## Mcf2l – Guanine nucleotide exchange factor DBS, Mus musculus [Q64096]

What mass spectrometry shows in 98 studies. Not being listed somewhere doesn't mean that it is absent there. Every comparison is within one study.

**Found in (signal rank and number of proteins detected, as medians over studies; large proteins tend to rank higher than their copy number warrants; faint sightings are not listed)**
glomerular endothelial cells	#590 of 4000 (1 study)
Th17 cells	#1100 of 6000 (1 study)
glomeruli	#1700 of 9700 (1 study)
round spermatids	#1700 of 7000 (1 study)
NCU10K cells	#1500 of 3600 (1 study)
kidney glomerulus	#2500 of 8800 (1 study)
cerebral microvessels	#1300 of 2300 (1 study)
forebrain	#2500 of 7600 (1 study)
quadriceps muscle	#1800 of 4000 (1 study)
mammary tumor cells	#1500 of 2700 (1 study)
naive CD4+ T cells	#1700 of 3100 (1 study)
pancreatic islets	#3000 of 8400 (3 studies, 2700 to 3600)
heart	#2300 of 4900 (3 studies, 1500 to 3600)
brain endothelial cells	#2500 of 5500 (3 studies, 1500 to 2600)
striatum	#3000 of 7800 (3 studies, 2200 to 4000)
hippocampal neurons	#3000 of 8000 (1 study)
retina	#3100 of 7300 (1 study)
NIH-3T3 cells	#2700 of 4900 (1 study)
prefrontal cortex	#3100 of 6300 (2 studies, 2400 to 3800)
thalamus	#3800 of 8800 (1 study)
cortical neurons (Mus musculus with West Nile virus)	#2800 of 4800 (1 study)
cultured microglia	#3400 of 7000 (1 study)
hippocampus	#3200 of 6000 (9 studies, middle half 2900 to 4100)
glomerulus	#3200 of 6200 (2 studies, 2700 to 3800)
heart left ventricle	#2900 of 5100 (1 study)
cortical neurons	#3400 of 6500 (4 studies, 2800 to 4600)
brain	#3400 of 6300 (16 studies, middle half 2600 to 4100)
kidney	#4400 of 11000 (1 study)
hypothalamus	#3700 of 7100 (3 studies, 3400 to 5000)
brown adipose tissue	#3600 of 6600 (2 studies, 2100 to 5200)
right ventricle	#3300 of 4900 (1 study)
liver	#4100 of 8000 (2 studies, 2800 to 5500)
colon epithelial cells	#4100 of 7700 (1 study)
left ventricle	#3300 of 4800 (1 study)
cerebral cortex	#3900 of 6700 (4 studies, 2100 to 4300)
MIN6 cells	#4300 of 8300 (1 study)
cardiomyocytes	#3700 of 5800 (2 studies, 3300 to 4100)
lung	#3900 of 6300 (9 studies, middle half 2600 to 4300)
cerebellum	#4100 of 6600 (3 studies, 3600 to 4200)
primary neurons	#5000 of 9200 (1 study)
cortex	#4400 of 6700 (1 study)
colon	#5700 of 8700 (2 studies, 4600 to 6700)
visceral adipose tissue	#6000 of 8700 (1 study)

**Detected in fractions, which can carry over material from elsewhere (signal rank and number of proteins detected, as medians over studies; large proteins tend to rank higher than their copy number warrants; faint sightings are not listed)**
dermal microvascular endothelial cells, extracellular vesicles	#980 of 3300 (1 study)
cerebral cortex, synaptoneurosomes	#1600 of 8600 (1 study)

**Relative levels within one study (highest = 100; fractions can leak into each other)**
glomerular endothelial cells 100
brain 100, kidney 62, liver 38

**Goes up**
4 weeks vs 1 week of age [kidney of C57BL/6J mice]: 1.6× (n=10)
MARCH1 overexpression vs control vector [cell-surface proteins captured from mouse M1 myeloid leukemia cells]: quantified only in MARCH1 (n=5)
round spermatids vs late diplotene spermatocytes [sorted male germ cells from mouse testis]: 2.1× (n=3)
early pachytene vs zygotene spermatocytes [sorted male germ cells from mouse testis]: 1.8× (n=3)

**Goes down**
Compound 27 Elovl1 inhibitor (7 days) vs vehicle [membrane fraction of bone marrow cells from INR leukemic mice co-cultured with bone marrow endothelial cells]: 3.9× (n=3)
Usp30 knockout vs wild type, both restimulated with anti-CD3 for 4.5 h plus cycloheximide [in vitro activated cytotoxic T lymphocytes from mouse, maintained in IL-2]: 1.6× (n=4)
IRE1 knockout vs wild type [murine T cells]: 1.6× (n=3)

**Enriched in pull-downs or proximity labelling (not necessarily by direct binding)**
Anxa1-Cre APEX2 pull-down vs Cre-negative control, Lrrk2 G2019S vehicle [streptavidin pull-downs of APEX2-biotinylated proteins from the substantia nigra pars compacta of adult mice with Anxa1-Cre-targeted dopamine neurons]: 4.9× (n=3)

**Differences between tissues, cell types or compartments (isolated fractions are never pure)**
isolated brain endothelial cells vs full brain tissue [Mus musculus]: 4.5× higher (n=4)
GFP-positive interneurons vs GFP-negative cells, both sham [Mus musculus]: 2.4× higher (n=6)
cTECs vs mTECs [Mus musculus]: 1.9× lower (n=3)
kidney vs brain [Mus musculus]: 1.6× lower (n=2)
liver vs brain [Mus musculus]: 2.6× lower (n=2)
lung vs liver, ZT7 [Mus musculus nuclear extract]: quantified only in Lung ZT7 (n=3)
lung vs liver, ZT10 [Mus musculus nuclear extract]: quantified only in Lung ZT10 (n=3)
mesangial cells vs endothelial cells [Mus musculus]: quantified only in endothelial (n=5)
podocytes vs endothelial cells [Mus musculus]: quantified only in endothelial (n=5)

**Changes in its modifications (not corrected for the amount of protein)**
S588 phosphorylation (Q64096): high KCl (56 mM, 5 min) vs low KCl (5.6 mM, 5 min) [cultured hippocampal neurons from mouse embryos (DIV21)]: 2.2× higher (n=4)
S621 phosphorylation (Q64096): HBSS starvation (1 h) vs fed DMEM, in ULK1-re-expressing cells [ULK1/ULK2 double knockout mouse embryonic fibroblasts]: 3× lower (n=5)
S621 phosphorylation (Q64096): 4OHT induction of cRAF-ErT2 (2 h) vs non-induced, both with DMSO [Erk1-knockout, Erk2-null mouse embryonic stem cells expressing analogue-sensitive Erk2 Q103A and inducible cRAF-ErT2]: 1.8× higher (n=3)
S621 phosphorylation (Q64096): 1-NM-PP1 vs DMSO pretreatment, both with 4OHT induction [Erk1-knockout, Erk2-null mouse embryonic stem cells expressing analogue-sensitive Erk2 Q103A and inducible cRAF-ErT2]: 1.6× lower (n=3)
S966 phosphorylation (Q64096): high KCl (56 mM, 5 min) vs low KCl (5.6 mM, 5 min) [cultured hippocampal neurons from mouse embryos (DIV21)]: 1.6× higher (n=4)